**Carboxypeptidase (LOC100805227) in Glycine max [I1JWD2]**

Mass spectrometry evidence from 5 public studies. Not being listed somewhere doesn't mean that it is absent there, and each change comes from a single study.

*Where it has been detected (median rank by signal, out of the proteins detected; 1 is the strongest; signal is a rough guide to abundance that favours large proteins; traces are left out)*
root  #1000 of 5500 (1 study)
leaf  #1400 of 4500 (2 studies, 1000 to 1800)
radicle  #1400 of 3100 (1 study)
alternative protein food  #2100 of 4300 (1 study)

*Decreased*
first trifoliate leaves of soybean (Williams 82) seedlings grown hydroponically | low phosphate vs high phosphate | quantified only in High phosphate (n=3)